Caenorhabditis elegans arp-11 (Actin-Related Proteins)

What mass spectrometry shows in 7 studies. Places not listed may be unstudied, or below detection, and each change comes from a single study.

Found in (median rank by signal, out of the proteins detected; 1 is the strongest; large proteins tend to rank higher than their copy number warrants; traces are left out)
whole animal; #2600 of 6000 (1 study)
whole body; #2900 of 5100 (3 studies, 2800 to 3300)
young adult; #2900 of 4900 (1 study)
whole organism; #3400 of 5300 (1 study)

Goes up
cisplatin (300 ug/ml, 6 h) vs untreated, in sek-1 mutants [1-day-old adult Caenorhabditis elegans sek-1 mutant worms]: 1.3x (n=4)

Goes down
daf-2(e1370) vs wild type, both at day 15 of adulthood [whole adult C. elegans worms]: quantified only in WT day 15 (n=4)